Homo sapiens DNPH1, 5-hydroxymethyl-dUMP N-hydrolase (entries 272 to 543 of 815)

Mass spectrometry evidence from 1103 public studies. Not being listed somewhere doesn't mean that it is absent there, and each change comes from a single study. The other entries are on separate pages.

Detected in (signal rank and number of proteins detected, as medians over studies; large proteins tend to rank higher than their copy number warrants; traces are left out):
* pelvis bone marrow [rank 1700 of 5500 (1 study)]
* hippocampus [rank 1600 of 4800 (3 studies, 1100 to 2800)]
* KCNR cells [rank 2100 of 8700 (1 study)]
* BE(2)-C cells [rank 1700 of 5400 (2 studies, 1500 to 1900)]
* thyroid [rank 1000 of 1900 (2 studies, 990 to 1000)]
* LGG275 astrocytoma cells [rank 1700 of 5300 (1 study)]
* Panc-1 cells [rank 1800 of 5900 (7 studies, 950 to 4100)]
* bladder cancer cell lines [rank 1600 of 4900 (1 study)]
* stem cell-derived islets [rank 1600 of 4700 (1 study)]
* small airway [rank 1200 of 2600 (1 study)]
* RERF-LC-KJ cells [rank 1300 of 3300 (1 study)]
* substantia nigra [rank 1600 of 5000 (2 studies, 1000 to 2300)]
* cerebral organoids [rank 1800 of 5700 (8 studies, middle half 1100 to 2400)]
* Caco-2 cells [rank 1600 of 4900 (6 studies, 260 to 3900)]
* white matter [rank 1400 of 3600 (3 studies, 480 to 2100)]
* visceral adipose tissue [rank 1000 of 1900 (2 studies, 760 to 1300)]
* ACHN cells [rank 1400 of 3400 (1 study)]
* glomerulus [rank 1000 of 1900 (3 studies, 620 to 1300)]
* PEER cells [rank 1400 of 3400 (1 study)]
* esophagus [rank 1400 of 3400 (3 studies, 970 to 2000)]
* thoracic aorta [rank 2000 of 6800 (1 study)]
* triple-negative breast cancer cells [rank 1100 of 2300 (1 study)]
* PL-21 cells [rank 1800 of 5700 (1 study)]
* LOUCY cells [rank 1400 of 3600 (1 study)]
* H1975 cells [rank 1300 of 3000 (1 study)]
* conventional CD4+ T cells [rank 1300 of 3000 (1 study)]
* ileum [rank 1400 of 3500 (1 study)]
* ABC-1 cells [rank 1400 of 3300 (1 study)]
* SW480 cells [rank 2000 of 7200 (6 studies, 1200 to 3400)]
* left ventricle [rank 1700 of 5000 (5 studies, 1300 to 2200)]
* heart left ventricle [rank 1800 of 5500 (3 studies, 1500 to 3600)]
* iPSC-derived midbrain progenitor cells [rank 2000 of 6700 (1 study)]
* transplanted colon organoids [rank 1700 of 4700 (1 study)]
* liver spheroids [rank 1500 of 3700 (2 studies, 970 to 2000)]
* umbilical vein endothelial cells [rank 1900 of 5900 (3 studies, 1000 to 2300)]
* H292 cells [rank 990 of 1700 (1 study)]
* high-grade glioma [rank 1400 of 3500 (2 studies)]
* brown adipocytes [rank 1300 of 3100 (1 study)]
* paraganglioma [rank 1400 of 3500 (1 study)]
* HPAF-II cells [rank 1300 of 2700 (1 study)]
* CD3+ T cells [rank 1400 of 3100 (1 study)]
* umbilical cord blood [rank 1200 of 2200 (1 study)]
* U937 cells [rank 1800 of 5400 (6 studies, 1100 to 4300)]
* SK-N-BE(2) cells [rank 2000 of 6600 (2 studies, 1200 to 2800)]
* NIH:OVCAR-3 cells [rank 1700 of 4900 (1 study)]
* Caki-2 cells [rank 1400 of 3300 (1 study)]
* T cells [rank 1500 of 3700 (4 studies, 740 to 2200)]
* H4 neuroglioma cells [rank 1500 of 3500 (1 study)]
* peripheral blood leukocytes [rank 1600 of 4100 (1 study)]
* VCaP cells [rank 2000 of 6300 (2 studies, 1800 to 2100)]
* right atrium [rank 1800 of 5200 (2 studies)]
* MDA-MB-436 cells [rank 1000 of 1600 (1 study)]
* SIG-M5 cells [rank 1900 of 5800 (1 study)]
* left atrium [rank 1800 of 5300 (1 study)]
* pancreatic stroma [rank 1100 of 2000 (1 study)]
* PL45 cells [rank 1300 of 2500 (1 study)]
* Mono-Mac-6 cells [rank 2000 of 6000 (1 study)]
* T-REx-293 cells [rank 2100 of 7100 (2 studies, 1600 to 2700)]
* anterior lens capsule [rank 1900 of 5500 (1 study)]
* lymph node perfusate [rank 980 of 1500 (1 study)]
* PSN1 cells [rank 2400 of 8900 (1 study)]
* pancreatic islets [rank 1700 of 4700 (3 studies, 1400 to 2400)]
* midbrain organoids [rank 2000 of 6300 (1 study)]
* HEL92.1.7 cells [rank 2000 of 5800 (1 study)]
* NCI-H23 cells [rank 1900 of 5400 (2 studies, 1300 to 2500)]
* HAP1 cells [rank 2200 of 7000 (9 studies, middle half 1900 to 3000)]
* SUP-T1 cells [rank 1300 of 2700 (2 studies, 1200 to 1500)]
* LNCaP-abl cells [rank 1100 of 1900 (1 study)]
* induced hepatocytes [rank 2000 of 5900 (1 study)]
* HFF-1 cells [rank 1600 of 4000 (3 studies, 940 to 2100)]
* occipital cortex [rank 1600 of 3800 (1 study)]
* bone marrow mesenchymal stromal cells [rank 2000 of 5800 (1 study)]
* differentiated neural progenitor cells [rank 2000 of 5900 (1 study)]
* MOLT-16 cells [rank 1500 of 3400 (1 study)]
* stem cell-derived cardiomyocyte aggregates [rank 1600 of 4000 (1 study)]
* CFPAC-1 cells [rank 1200 of 2200 (2 studies, 1200 to 1300)]
* P12-ICHIKAWA cells [rank 1500 of 3300 (1 study)]
* frontal cortex [rank 1600 of 3900 (4 studies, 950 to 1900)]
* A549 cells [rank 2100 of 6400 (24 studies, middle half 1600 to 3000)]
* HMC3 cells [rank 2400 of 8100 (2 studies, 620 to 4100)]
* breast tumor [rank 1500 of 3200 (7 studies, 800 to 2800)]
* UPMD2 cells [rank 1500 of 3200 (1 study)]
* OCI-AML5 cells [rank 2000 of 5900 (1 study)]
* mural thrombus [rank 1100 of 1700 (1 study)]
* PeTa cells [rank 1600 of 3700 (1 study)]
* HSB-2 cells [rank 1500 of 3300 (1 study)]
* exocrine pancreas parenchyma [rank 1300 of 2500 (1 study)]
* temporal lobe [rank 1600 of 3800 (1 study)]
* coronary artery endothelial cells [rank 1800 of 4700 (3 studies, 390 to 2000)]
* MIA PaCa-2 cells [rank 1900 of 5200 (11 studies, middle half 990 to 2900)]
* aortic valve [rank 1700 of 3800 (1 study)]
* lung airway cells [rank 1000 of 1500 (1 study)]
* CCRF-CEM cells [rank 1600 of 3600 (1 study)]
* HCT-15 cells [rank 2100 of 5900 (2 studies, 1600 to 2500)]
* Ewing sarcoma xenograft tumors (Homo sapiens with Mus musculus) [rank 2000 of 5600 (1 study)]
* ovary [rank 1600 of 3600 (2 studies, 1300 to 1900)]
* head and neck squamous cell carcinoma tumor [rank 2600 of 9200 (1 study)]
* SK-MEL-28 cells [rank 2800 of 11000 (1 study)]
* ascending colon [rank 1300 of 2300 (1 study)]
* SK-N-BE(2)-C cells [rank 1900 of 4700 (1 study)]
* SW1990 cells [rank 2300 of 7000 (1 study)]
* brain [rank 1900 of 4900 (4 studies, 820 to 2500)]
* premotor cortex [rank 1700 of 3700 (1 study)]
* metastatic pancreatic ductal adenocarcinoma tumor [rank 2300 of 7000 (1 study)]
* dermal fibroblasts [rank 2000 of 5300 (6 studies, 940 to 2400)]
* A-498 cells [rank 2100 of 5300 (2 studies, 1500 to 2600)]
* lymph node [rank 1300 of 2000 (1 study)]
* KMS-34 cells [rank 1900 of 4700 (1 study)]
* KG-1 cells [rank 2200 of 6000 (1 study)]
* bone marrow leukemic blasts [rank 1300 of 2200 (1 study)]
* sputum [rank 1200 of 1800 (1 study)]
* HepG2 cells [rank 2200 of 6200 (19 studies, middle half 1600 to 3100)]
* left atrial appendage [rank 1300 of 2200 (1 study)]
* mesenchymal stem cells [rank 2500 of 7500 (1 study)]
* organotypic epidermis [rank 2300 of 6700 (1 study)]
* neutrophils [rank 2000 of 5000 (1 study)]
* IMR-32 cells [rank 1600 of 3200 (1 study)]
* SUIT-2 cells [rank 1400 of 2500 (1 study)]
* HBEC3-KT cells [rank 1900 of 4600 (1 study)]
* C3A cells [rank 1700 of 3400 (1 study)]
* neural progenitor cells [rank 2300 of 6500 (2 studies, 1200 to 3500)]
* COR-L24 cells [rank 2700 of 8500 (1 study)]
* dermal lymphatic endothelial cells [rank 2000 of 4600 (1 study)]
* low-grade serous ovarian carcinoma cell lines [rank 2100 of 5500 (1 study)]
* lentoid bodies [rank 2700 of 8700 (1 study)]
* U1 cells (Homo sapiens with Human immunodeficiency virus 1) [rank 2300 of 6400 (1 study)]
* 92-1 cells [rank 1600 of 2900 (1 study)]
* bronchial epithelial cells [rank 2000 of 4600 (2 studies, 1800 to 2200)]
* tumor interstitial fluid [rank 1400 of 2200 (1 study)]
* pancreatic β-like cell spheroids [rank 1400 of 2400 (1 study)]
* cerebral cortex [rank 2200 of 5500 (5 studies, 1800 to 3700)]
* carotid atherosclerotic plaque [rank 2000 of 4400 (1 study)]
* gastric cancer cell lines [rank 2600 of 7500 (1 study)]
* brain microvascular endothelial cells [rank 2100 of 4900 (5 studies, 2000 to 3400)]
* SU-DIPGXIII cells [rank 1500 of 2600 (1 study)]
* colon organoids [rank 1700 of 3300 (3 studies, 1100 to 2000)]
* bone marrow stromal stem cells [rank 1800 of 3700 (1 study)]
* medulloblastoma [rank 2600 of 7700 (2 studies, 1800 to 3500)]
* myotubes [rank 2100 of 4800 (1 study)]
* pancreatic duct-like organoids [rank 2100 of 5200 (2 studies, 1200 to 3100)]
* pericytes (Homo sapiens with Severe acute respiratory syndrome coronavirus 2) [rank 2400 of 6500 (1 study)]
* peripheral blood mononuclear cells [rank 2400 of 6300 (3 studies, 1700 to 2400)]
* cancer-associated fibroblasts [rank 2500 of 6700 (2 studies, 1500 to 3400)]
* U2OS cells [rank 2500 of 7000 (10 studies, middle half 2400 to 3100)]
* HaCaT cells [rank 1700 of 3200 (6 studies, 940 to 3100)]
* cardiac microtissue [rank 1700 of 3300 (1 study)]
* HT-29 cells [rank 2600 of 7500 (5 studies, 1700 to 4400)]
* coronary artery smooth muscle cells [rank 1800 of 3600 (2 studies, 1600 to 2000)]
* skin [rank 1700 of 3000 (3 studies, 500 to 1700)]
* skeletal muscle myotubes [rank 1800 of 3600 (1 study)]
* iPSC-derived podocytes [rank 1800 of 3400 (1 study)]
* brainstem organoids [rank 1700 of 3000 (1 study)]
* 143B cells [rank 2100 of 4500 (1 study)]
* iPSC-derived astrocytes [rank 2500 of 6800 (4 studies, 1900 to 3800)]
* CD4+CCR6+ T cells [rank 2200 of 5000 (1 study)]
* uterine fluid [rank 1500 of 2400 (1 study)]
* SKOV3-IP1 cells [rank 2400 of 6300 (1 study)]
* middle temporal gyrus [rank 1800 of 3200 (1 study)]
* iPSC-derived myoblasts [rank 2300 of 5700 (1 study)]
* H9 embryonic stem cells [rank 2100 of 4600 (1 study)]
* DAOY cells [rank 2400 of 5900 (2 studies, 1600 to 3100)]
* WM-266-4 cells [rank 1500 of 2500 (1 study)]
* osteosarcoma cells [rank 2600 of 7100 (1 study)]
* MKN cells [rank 1500 of 2200 (1 study)]
* Capan-2 cells [rank 1500 of 2300 (2 studies, 1300 to 1700)]
* iPSC-derived cortical neurons [rank 2300 of 5500 (2 studies, 1800 to 2800)]
* breast [rank 2000 of 4200 (4 studies, 1300 to 3100)]
* low-density neutrophils [rank 1700 of 3100 (1 study)]
* hepatic stellate cells [rank 2500 of 6400 (1 study)]
* liver sinusoidal endothelial cells [rank 2600 of 6800 (1 study)]
* hESC-derived organoids [rank 2700 of 7200 (1 study)]
* lymphoblastoid cells [rank 1900 of 3600 (2 studies, 1300 to 2500)]
* CD8+ T cells [rank 1700 of 2900 (1 study)]
* sonicate fluid [rank 1600 of 2700 (1 study)]
* pelvis [rank 2300 of 5400 (1 study)]
* infrarenal aorta [rank 1500 of 2300 (1 study)]
* PNT1A cells [rank 2300 of 5300 (1 study)]
* HUVEC [rank 2500 of 6500 (5 studies, 1700 to 3000)]
* iPS cells [rank 2700 of 7100 (2 studies, 2500 to 2800)]
* JHOC-5 cells [rank 2600 of 6900 (2 studies, 1900 to 3300)]
* HT-1080 cells [rank 2200 of 5000 (5 studies, 640 to 4000)]
* pericytes (Homo sapiens with Human immunodeficiency virus 1 with Severe acute respiratory syndrome coronavirus 2) [rank 2600 of 6500 (1 study)]
* CD4+ CAR-T cells [rank 2300 of 5100 (1 study)]
* myoblasts [rank 1800 of 3400 (1 study)]
* SK-N-SH cells (Homo sapiens with West Nile virus) [rank 1800 of 3200 (1 study)]
* OMM2.3 cells [rank 1800 of 3300 (1 study)]
* BJ-5ta cells [rank 2600 of 6400 (1 study)]
* podocytes [rank 1600 of 2400 (1 study)]
* patient-derived glioblastoma cells [rank 2000 of 4100 (1 study)]
* NUGC cells [rank 1500 of 2200 (1 study)]
* bronchial epithelial cells (Homo sapiens with Severe acute respiratory syndrome coronavirus 2) [rank 2400 of 5400 (1 study)]
* Hs 766T cells [rank 1600 of 2400 (2 studies, 1400 to 1800)]
* Calu-3 cells [rank 2800 of 7400 (2 studies, 1200 to 4300)]
* iris [rank 1700 of 2800 (1 study)]
* lung tumor [rank 2200 of 4700 (5 studies, 1600 to 2800)]
* UM-UC-3 cells [rank 2100 of 4100 (2 studies, 1700 to 2500)]
* AML blasts [rank 2500 of 5800 (2 studies, 2300 to 2600)]
* peripheral blood leukemia cells [rank 2400 of 5600 (3 studies, 2300 to 2700)]
* OE33 cells [rank 2200 of 4600 (2 studies, 1600 to 2800)]
* diffuse intrinsic pontine glioma cells [rank 1700 of 2600 (1 study)]
* colon cancer cells [rank 2500 of 6100 (1 study)]
* Hs 578T cells [rank 2400 of 5500 (1 study)]
* bronchial epithelial cells (Homo sapiens with Severe acute respiratory syndrome-related coronavirus) [rank 2400 of 5400 (1 study)]
* LPS141 cells [rank 2700 of 6600 (1 study)]
* LNCaP AI cells [rank 2700 of 6700 (1 study)]
* CD34+ hematopoietic stem/progenitor cells [rank 2700 of 7000 (1 study)]
* olfactory neuroepithelial cells [rank 1800 of 2900 (1 study)]
* SK-N-SH cells [rank 1900 of 3300 (1 study)]
* Calu-3 cells (Homo sapiens with Severe acute respiratory syndrome coronavirus 2) [rank 2800 of 7400 (4 studies, 1100 to 4000)]
* SaOS-2 cells [rank 2400 of 5400 (2 studies, 2400 to 2500)]
* tumor [rank 2600 of 6200 (1 study)]
* IMR-90 cells [rank 2900 of 7500 (1 study)]
* Kasumi-1 cells [rank 2200 of 4500 (3 studies, 1000 to 2700)]
* MDA-MB-231 cells [rank 2300 of 4900 (25 studies, middle half 1600 to 2800)]
* right atrial appendage [rank 2100 of 3900 (1 study)]
* PLB-985 cells [rank 2600 of 5900 (1 study)]
* GSC456 glioblastoma stem cells [rank 2800 of 7000 (1 study)]
* cerebellum [rank 2000 of 3500 (4 studies, 1300 to 2000)]
* iPSC-derived cardiac cells [rank 2800 of 6800 (1 study)]
* SUM159PT cells [rank 2500 of 5500 (3 studies, 1300 to 4600)]
* Huh7 cells [rank 2900 of 7600 (7 studies, 1500 to 4100)]
* KARPAS-45 cells [rank 1900 of 3400 (1 study)]
* acute myeloid leukemia cells [rank 2200 of 4300 (1 study)]
* H4 cells [rank 2400 of 5100 (1 study)]
* BJ fibroblasts [rank 1700 of 2500 (1 study)]
* femoral artery [rank 2000 of 3600 (1 study)]
* neural stem cells [rank 3100 of 8400 (2 studies, 2700 to 3500)]
* iPSC-derived neurons [rank 3000 of 8100 (3 studies, 2000 to 3500)]
* SK-N-SH cells (Homo sapiens with Japanese encephalitis virus) [rank 1900 of 3200 (1 study)]
* ECRF24 cells [rank 2000 of 3300 (1 study)]
* T-ALL cells [rank 2300 of 4800 (2 studies, 870 to 3800)]
* myoblasts (Homo sapiens with Zika virus) [rank 1900 of 3300 (1 study)]
* pancreatic cancer cells [rank 2900 of 7000 (2 studies, 1600 to 4100)]
* Caco-2 cells (Homo sapiens with Severe acute respiratory syndrome coronavirus 2) [rank 2400 of 5100 (4 studies, 1900 to 3900)]
* sperm [rank 2800 of 6800 (2 studies, 2500 to 3100)]
* LX-2 cells [rank 2900 of 7300 (2 studies, 2000 to 3900)]
* iPSC-derived retinal pigment epithelium [rank 3000 of 7600 (1 study)]
* myocardium [rank 1800 of 2800 (1 study)]
* sensorimotor cortex [rank 2000 of 3200 (1 study)]
* NT2-D1 cells [rank 2400 of 4800 (1 study)]
* vertebra [rank 2600 of 5700 (1 study)]
* monocytes [rank 2000 of 3200 (2 studies, 1800 to 2100)]
* trophectoderm-like cells [rank 3200 of 8600 (1 study)]
* CD8+ T cell clones [rank 1900 of 2800 (1 study)]
* T24 cells [rank 2600 of 5700 (3 studies, 1300 to 3400)]
* A549 cells (Homo sapiens with Severe acute respiratory syndrome coronavirus 2) [rank 2200 of 4100 (4 studies, 1400 to 2800)]
* cancer cell lines [rank 2900 of 6900 (2 studies, 2600 to 3200)]
* cortical organoids [rank 2400 of 4900 (4 studies, 1600 to 2700)]
* granulosa cells [rank 2500 of 5200 (2 studies, 2200 to 2800)]
* induced pluripotent stem cells [rank 3000 of 7300 (11 studies, middle half 2400 to 3600)]
* iPSC-derived endothelial cells [rank 2900 of 6700 (1 study)]
* neural stem cell spheroids [rank 1800 of 2600 (1 study)]
* mitral valve [rank 1900 of 3000 (1 study)]
* JSQ-3 cells [rank 2000 of 3300 (1 study)]
* luminal progenitor cells [rank 2700 of 5800 (1 study)]
* peripheral blood AML blasts [rank 2600 of 5500 (1 study)]
* honeycomb cyst airway [rank 2100 of 3500 (1 study)]
* A549 cells (Homo sapiens with Human adenovirus C serotype 5) [rank 2700 of 5600 (1 study)]
* OVCAR-8 cells [rank 2800 of 6300 (2 studies, 1600 to 4000)]
* vertebra bone marrow [rank 2600 of 5400 (1 study)]
* BT40 cells [rank 2500 of 4600 (1 study)]
* thymus [rank 2000 of 3100 (1 study)]
* DKFZ-BT40 cells [rank 2700 of 5600 (1 study)]
* MEL202 R625G-DEG cells [rank 3200 of 7900 (1 study)]
* BeWo b30 cells [rank 2300 of 4000 (1 study)]
* Patu-T cells [rank 1900 of 2800 (1 study)]
* aortic smooth muscle cells [rank 2600 of 5300 (1 study)]
* skull [rank 2600 of 5100 (1 study)]
* patient-derived tumoroids [rank 3000 of 6600 (1 study)]
* cartilage chondrocytes [rank 2000 of 3100 (1 study)]
* lung microvascular endothelial cells [rank 2500 of 4600 (1 study)]
* 293T cells [rank 2700 of 5400 (2 studies, 1500 to 3800)]